Phosphoproteome of human G361 melanoma cells, released versus naive

Phosphopeptides were enriched by iron-IMAC from whole-cell lysates of the human melanoma line G361 and quantified label-free. Cells in a 'released' state were compared with naive cells. The work is set in a study of drug-tolerant persister cells and IRS1 serine/threonine phosphorylation under EGFR inhibition, but the records do not define 'released' further.

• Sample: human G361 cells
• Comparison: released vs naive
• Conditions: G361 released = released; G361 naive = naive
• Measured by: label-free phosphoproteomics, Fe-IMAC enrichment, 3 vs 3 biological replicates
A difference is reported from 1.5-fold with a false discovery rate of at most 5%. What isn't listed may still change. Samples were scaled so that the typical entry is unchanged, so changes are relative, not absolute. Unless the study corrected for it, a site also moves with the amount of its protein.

Of 6999 phosphorylation sites tested, none was higher and 1 lower in “G361 released” than in “G361 naive”.

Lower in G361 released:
Microtubule-associated protein tau (MAPT S519) [P10636]: 21×, 3/3 agree.

The phosphoproteome barely differs between the two states. The one site that stands out, MAPT S519, is lower in released cells. Because it is a single site and values were missing in a naive replicate, it deserves independent confirmation.